Mus musculus NADH dehydrogenase [ubiquinone] flavoprotein 1, mitochondrial (Ndufv1) [Q91YT0] (entries 1 to 267 of 534)

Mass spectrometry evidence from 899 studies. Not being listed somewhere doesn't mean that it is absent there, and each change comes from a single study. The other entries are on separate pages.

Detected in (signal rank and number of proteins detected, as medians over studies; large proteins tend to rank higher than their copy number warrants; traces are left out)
* gastric epithelial cells — #60 of 4400 (1 study)
* left atrium — #90 of 5300 (2 studies, 69 to 110)
* right atrium — #96 of 5500 (2 studies, 70 to 120)
* right ventricle — #90 of 4800 (4 studies, 73 to 130)
* left ventricle — #110 of 4600 (7 studies, 85 to 150)
* diaphragm — #140 of 6100 (1 study)
* heart — #100 of 3300 (40 studies, middle half 83 to 140)
* heart infarct border zone — #100 of 2900 (1 study)
* heart left ventricle — #100 of 2500 (8 studies, middle half 90 to 120)
* skeletal muscle fibers — #88 of 1700 (2 studies, 88 to 89)
* Purkinje cells — #110 of 2600 (1 study)
* kidney tubules — #170 of 6100 (2 studies, 150 to 200)
* extensor digitorum longus muscle — #140 of 3400 (2 studies, 100 to 180)
* dentate gyrus — #150 of 3800 (2 studies, 140 to 160)
* muscle — #140 of 3500 (3 studies, 110 to 180)
* quadriceps muscle — #140 of 3100 (3 studies, 91 to 220)
* brown adipose tissue — #150 of 3800 (12 studies, middle half 130 to 170)
* cardiomyocytes — #98 of 1600 (4 studies, 59 to 110)
* olfactory bulb — #170 of 3600 (3 studies, 97 to 230)
* kidney — #210 of 4600 (28 studies, middle half 160 to 260)
* soleus muscle — #170 of 2700 (9 studies, middle half 120 to 200)
* adipose tissue — #260 of 6500 (1 study)
* prefrontal cortex — #240 of 5600 (4 studies, 170 to 310)
* hypothalamus — #230 of 5000 (8 studies, middle half 190 to 290)
* hippocampal graft (Homo sapiens with Mus musculus) — #290 of 7600 (1 study)
* triceps brachii muscle — #160 of 2000 (1 study)
* skeletal muscle — #200 of 3200 (17 studies, middle half 190 to 230)
* tibialis anterior muscle — #160 of 1900 (4 studies, 160 to 240)
* stomach — #330 of 7700 (3 studies, 310 to 800)
* cerebellum — #240 of 3500 (12 studies, middle half 180 to 400)
* thalamus — #290 of 5200 (2 studies, 180 to 390)
* ventral tegmental area — #230 of 3200 (1 study)
* sperm — #260 of 4200 (3 studies, 240 to 670)
* colon (Mus musculus with Citrobacter rodentium) — #290 of 4700 (1 study)
* submandibular gland — #260 of 3900 (1 study)
* small intestine epithelium — #270 of 4200 (2 studies, 270 to 280)
* proximal colon — #320 of 5900 (1 study)
* kidney glomerulus — #400 of 8800 (1 study)
* mixed forebrain culture — #250 of 3300 (1 study)
* distal colon — #330 of 6000 (1 study)
* brain — #280 of 4300 (45 studies, middle half 240 to 390)
* hippocampus — #280 of 4100 (48 studies, middle half 190 to 330)
* spinal cord stem cell cultures — #310 of 4900 (1 study)
* corpus callosum — #320 of 5100 (2 studies, 230 to 400)
* frontal cortex — #290 of 4200 (3 studies, 100 to 790)
* gastrocnemius muscle — #210 of 2300 (8 studies, middle half 190 to 250)
* plantaris muscle — #82 of 300 (1 study)
* flexor digitorum brevis muscle — #190 of 1700 (1 study)
* kidney (Mus musculus with Mouse kidney parvovirus) — #220 of 2100 (1 study)
* cerebral cortex — #330 of 4400 (16 studies, middle half 250 to 440)
* colon epithelial cells — #340 of 4700 (5 studies, 140 to 1400)
* striatum — #340 of 4700 (11 studies, middle half 200 to 500)
* medial prefrontal cortex — #250 of 2400 (1 study)
* intestinal epithelial cells — #440 of 7300 (1 study)
* medial forebrain bundle — #200 of 1500 (1 study)
* caudate putamen — #200 of 1500 (1 study)
* ventral mesencephalon — #210 of 1500 (1 study)
* cardiac outflow tract — #440 of 6200 (1 study)
* blood myeloid cells — #430 of 6000 (1 study)
* epididymal white adipose tissue — #390 of 4800 (5 studies, 140 to 1000)
* spinal cord — #320 of 3300 (6 studies, 200 to 510)
* brain endothelial cells — #370 of 4300 (5 studies, 160 to 1000)
* spinal cord neural stem cells — #420 of 5400 (1 study)
* osteoclasts — #340 of 3400 (1 study)
* motor cortex — #260 of 2100 (1 study)
* neural retina — #460 of 6200 (2 studies, 390 to 540)
* pancreatic islets — #450 of 5500 (7 studies, 190 to 960)
* back skin dermis — #260 of 1900 (1 study)
* type II pneumocytes — #250 of 1600 (1 study)
* dorsal root ganglion — #540 of 7900 (3 studies, 330 to 700)
* colon epithelium (Mus musculus with Citrobacter rodentium) — #500 of 6300 (1 study)
* rectus femoris muscle — #330 of 2700 (1 study)
* large intestine — #550 of 7300 (1 study)
* cortico-hippocampal neurons — #400 of 3800 (1 study)
* nucleus accumbens — #270 of 1700 (4 studies, 190 to 1300)
* primary neurons — #470 of 5000 (2 studies)
* ear dermis — #290 of 2000 (1 study)
* muscle stem cells — #510 of 5900 (2 studies, 470 to 550)
* gonadal adipose tissue — #540 of 6400 (1 study)
* thoracic aorta — #450 of 4400 (2 studies, 370 to 530)
* astrocytes — #560 of 6800 (2 studies, 360 to 770)
* small intestine — #500 of 5200 (3 studies, 140 to 630)
* cecum — #450 of 4200 (1 study)
* cortical cultures (Mus musculus with Human alphaherpesvirus 1) — #450 of 4100 (1 study)
* forebrain — #480 of 4700 (2 studies, 340 to 630)
* embryonic heart ventricle — #160 of 500 (1 study)
* hepatocytes — #440 of 3900 (5 studies, 230 to 1600)
* retina — #390 of 3000 (16 studies, middle half 330 to 560)
* subcutaneous white adipose tissue — #560 of 6100 (3 studies, 480 to 810)
* forebrain excitatory neurons — #490 of 4700 (1 study)
* cortex — #370 of 2500 (5 studies, 220 to 480)
* jejunum — #500 of 4500 (4 studies, 430 to 990)
* intestinal organoids — #500 of 4600 (3 studies, 490 to 660)
* pancreatic epithelial cells — #540 of 5400 (1 study)
* liver-recruited macrophages — #510 of 4600 (1 study)
* hippocampal neurons — #640 of 7300 (2 studies, 440 to 840)
* brainstem — #450 of 3300 (1 study)
* cortical astrocytes — #490 of 3900 (2 studies, 430 to 540)
* pancreas — #550 of 4800 (4 studies, 360 to 640)
* inhibitory forebrain neurons — #490 of 3800 (1 study)
* liver — #540 of 4500 (97 studies, middle half 430 to 720)
* spinal cord macrophages — #740 of 8400 (1 study)
* KP-1 cells — #500 of 3600 (1 study)
* splenic red pulp macrophages — #680 of 6400 (1 study)
* thymus — #750 of 7800 (3 studies, 650 to 780)
* intestine — #660 of 6000 (4 studies, 530 to 1600)
* lung tumor — #620 of 5000 (2 studies, 610 to 630)
* gonadal white adipocytes — #770 of 7600 (1 study)
* subcutaneous adipose tissue — #700 of 6200 (2 studies, 600 to 790)
* muscle-tendon junction — #520 of 3400 (1 study)
* Hoxb8-derived macrophages — #580 of 4300 (1 study)
* sublingual gland — #560 of 3900 (1 study)
* Y1 cells — #520 of 3400 (1 study)
* mesangial cells — #530 of 3500 (1 study)
* colon — #530 of 3400 (11 studies, middle half 460 to 770)
* cerebral microvessels — #430 of 2300 (1 study)
* cortical cultures — #590 of 4200 (1 study)
* activated CD4+ T cells — #620 of 4600 (2 studies, 620 to 630)
* N9 microglia — #730 of 6300 (1 study)
* glomerulus — #600 of 4200 (5 studies, 160 to 1400)
* aortic root — #460 of 2400 (1 study)
* cortical neurons (Mus musculus with West Nile virus) — #650 of 4800 (1 study)
* bone marrow inflammatory monocytes — #760 of 6700 (1 study)
* cortical GFP-negative cells — #590 of 3900 (2 studies, 240 to 940)
* glomeruli — #930 of 9700 (1 study)
* KPK cells — #580 of 3700 (1 study)
* fetal liver HSPCs — #600 of 3800 (1 study)
* somites — #840 of 7500 (1 study)
* preCFU-E bone marrow progenitors — #650 of 4400 (1 study)
* hippocampal CA pyramidal cell layer — #600 of 3800 (1 study)
* lineage-negative bone marrow cells — #620 of 4000 (1 study)
* cortical thymic epithelial cells — #540 of 2900 (1 study)
* feces (microbial community with Mus musculus) — #180 of 310 (1 study)
* lacrimal gland — #380 of 1500 (1 study)
* MIN6 cells — #760 of 5600 (2 studies, 600 to 920)
* cultured hippocampal neurons — #670 of 4400 (1 study)
* microglia — #750 of 5600 (10 studies, middle half 570 to 960)
* cortical neurons — #700 of 4900 (9 studies, middle half 590 to 730)
* fibroblasts — #810 of 6400 (2 studies, 600 to 1000)
* anterior presomitic mesoderm — #880 of 7500 (1 study)
* pulmonary artery smooth muscle cells — #480 of 2200 (1 study)
* hematopoietic progenitor cells — #820 of 6600 (1 study)
* spermatogonia — #790 of 5900 (2 studies, 670 to 900)
* primary hepatocytes — #720 of 4900 (2 studies, 520 to 920)
* circle of Willis — #650 of 4000 (1 study)
* alveolar type 2 cells — #630 of 3700 (1 study)
* embryonic cerebral cortex — #830 of 6200 (2 studies, 780 to 870)
* glomerular endothelial cells — #670 of 4000 (1 study)
* round spermatids — #830 of 6100 (2 studies, 670 to 980)
* primary myoblasts — #750 of 5000 (2 studies, 370 to 1100)
* ovary — #890 of 6900 (2 studies, 730 to 1000)
* kidney cortex — #440 of 1700 (2 studies, 180 to 710)
* kidney medullary cells — #700 of 4200 (1 study)
* NSC-34 cells — #850 of 6300 (1 study)
* peritoneal macrophages — #890 of 6800 (1 study)
* lymph node fibroblastic reticular cells — #570 of 2800 (1 study)
* spleen B cells — #840 of 5900 (2 studies, 800 to 870)
* cone photoreceptors — #370 of 1100 (1 study)
* lung fibroblasts — #930 of 7100 (1 study)
* marginal zone B cells — #780 of 4900 (1 study)
* sciatic nerve — #890 of 6400 (5 studies, 680 to 1200)
* splenic marginal zone B cells — #780 of 4900 (1 study)
* blood progenitor cells — #1000 of 8300 (1 study)
* hepatoma cells — #1000 of 8600 (1 study)
* pluripotent stem cells — #940 of 7000 (1 study)
* C2C12 cells — #960 of 7200 (1 study)
* pancreatic cancer organoids — #810 of 5100 (1 study)
* posterior presomitic mesoderm — #980 of 7400 (1 study)
* intestinal crypts — #730 of 4100 (1 study)
* CD4+ T cells — #900 of 6100 (9 studies, middle half 850 to 1000)
* neuroblastoma tumor — #1100 of 8200 (2 studies, 790 to 1300)
* small cell lung cancer cells — #890 of 5700 (1 study)
* mIMCD-3 cells — #850 of 5100 (2 studies, 840 to 860)
* aorta — #720 of 3600 (5 studies, 450 to 1300)
* liver endothelial cells — #770 of 4100 (1 study)
* testis — #900 of 5500 (8 studies, middle half 640 to 1000)
* spermatocytes — #1000 of 7000 (1 study)
* tendon — #660 of 3000 (2 studies, 450 to 880)
* bone marrow monocytes — #790 of 4100 (1 study)
* back skin — #750 of 3600 (1 study)
* bone marrow — #840 of 4400 (4 studies, 280 to 1800)
* Ba/F3 cells — #890 of 4900 (3 studies, 840 to 1200)
* NCU10K cells — #760 of 3600 (1 study)
* spleen — #1000 of 6600 (11 studies, middle half 850 to 1200)
* macrophages — #950 of 5500 (2 studies, 670 to 1200)
* hepatocellular carcinoma tumor — #430 of 1100 (1 study)
* iKras PDAC cells — #920 of 5100 (1 study)
* hippocampal slice culture — #540 of 1800 (1 study)
* colon enterocytes — #500 of 1500 (1 study)
* C2C12 myotubes — #790 of 3700 (4 studies, 430 to 1100)
* activated B cells — #1100 of 7800 (2 studies, 1000 to 1300)
* neural stem cells — #770 of 3600 (4 studies, 180 to 1600)
* dentate gyrus granule cell layer — #800 of 3700 (1 study)
* ileum — #520 of 1600 (3 studies, 480 to 620)
* RAW264.7 cells — #930 of 5100 (4 studies, 720 to 1500)
* podocytes — #970 of 5500 (2 studies, 580 to 1400)
* bone marrow pro/pre-B cells — #850 of 4200 (1 study)
* immortalized macrophages — #930 of 4900 (1 study)
* muscle satellite cells — #690 of 2700 (1 study)
* calvaria — #900 of 4600 (1 study)
* visceral adipose tissue — #1100 of 6300 (2 studies, 780 to 1300)
* gonadal white adipose tissue — #440 of 1000 (1 study)
* LLC cells — #1000 of 5500 (1 study)
* pelvis — #1100 of 6100 (1 study)
* BV-2 cells — #1100 of 6000 (5 studies, 710 to 1800)
* colon absorptive progenitor cells — #570 of 1600 (1 study)
* AML cells — #1100 of 5600 (1 study)
* liver sinusoidal endothelial cells — #1100 of 6500 (1 study)
* preMegE bone marrow progenitors — #920 of 4200 (1 study)
* Paneth cells (Mus musculus with Salmonella enterica) — #960 of 4600 (1 study)
* EpH4 cells — #600 of 1800 (1 study)
* gastruloids — #1000 of 5000 (1 study)
* Th17 cells — #970 of 4600 (2 studies, 390 to 1500)
* MII oocytes — #1000 of 5200 (3 studies, 960 to 1200)
* retinal progenitor cells — #990 of 4700 (1 study)
* cochlea — #520 of 1300 (1 study)
* T cells — #1000 of 5100 (4 studies, 700 to 1900)
* CD8+ T cells — #1200 of 6500 (15 studies, middle half 820 to 1300)
* trachea — #520 of 1300 (1 study)
* naive CD4+ T cells — #850 of 3500 (4 studies, 560 to 990)
* LSK hematopoietic stem and progenitor cells — #570 of 1500 (1 study)
* peritoneal mast cells — #1000 of 4700 (1 study)
* J774A.1 cells — #1100 of 5900 (1 study)
* Paneth cells — #1000 of 4600 (1 study)
* heart endothelial cells — #430 of 820 (1 study)
* late 2-cell embryo — #1100 of 5200 (2 studies, 970 to 1200)
* paw skin — #1200 of 6900 (2 studies, 1200 to 1300)
* tenocytes — #1200 of 6200 (1 study)
* suprachiasmatic nucleus — #590 of 1500 (1 study)
* peritoneal exudate cells — #1000 of 4700 (1 study)
* head — #1200 of 5800 (1 study)
* embryonic fibroblasts — #1100 of 5300 (24 studies, middle half 950 to 1400)
* cytotoxic T cells — #1300 of 6600 (5 studies, 820 to 1700)
* spleen T cells — #910 of 3300 (1 study)
* embryo — #1200 of 5400 (2 studies, 1100 to 1200)
* embryonic stem cells — #1100 of 5000 (25 studies, middle half 990 to 1600)
* late 1-cell embryo — #1200 of 5200 (2 studies, 990 to 1300)
* T-cell blasts — #1000 of 4100 (1 study)
* oocytes — #970 of 3600 (5 studies, 170 to 1400)
* lymph node T cells — #1400 of 7000 (1 study)
* forepaw — #960 of 3500 (1 study)
* IMG microglial cells — #1400 of 7700 (2 studies, 1200 to 1700)
* forearm bone — #1300 of 6400 (1 study)
* 4-cell embryo — #990 of 3600 (2 studies, 980 to 1000)
* lung — #1200 of 5400 (20 studies, middle half 950 to 1300)
* Neuro-2a cells — #1200 of 5200 (4 studies, 1100 to 1900)
* MutuDC cells — #1400 of 6400 (1 study)
* blastocyst — #1100 of 4300 (4 studies, 960 to 1200)
* calvarial osteoblasts — #1200 of 4800 (1 study)
* B16 cells — #1300 of 5600 (1 study)
* LM3 cells — #1300 of 5800 (1 study)
* femur — #1300 of 6200 (1 study)
* pericytes — #1200 of 5000 (1 study)
* bone marrow-derived dendritic cells — #920 of 2900 (2 studies, 860 to 980)
* naive CD8+ T cells — #1200 of 4700 (2 studies, 960 to 1400)
* E0771 cells — #1300 of 6000 (1 study)
* colon crypt stem cells — #700 of 1600 (1 study)
* superior mesenteric artery — #860 of 2400 (1 study)
* preosteoclasts — #1300 of 5600 (1 study)
* B16-F10 cells — #1500 of 7400 (1 study)
* rod photoreceptors — #570 of 1100 (1 study)
* cultured microglia — #1500 of 7000 (1 study)
* bone marrow-derived dendritic cells (Mus musculus with Murine coronavirus) — #900 of 2600 (1 study)
* Hoxb8-FL cells — #920 of 2600 (1 study)
* prostate — #1000 of 3100 (2 studies, 770 to 1300)
* AML12 cells — #1200 of 4100 (3 studies, 770 to 1200)
* reprogrammed hepatocytes — #1100 of 3800 (1 study)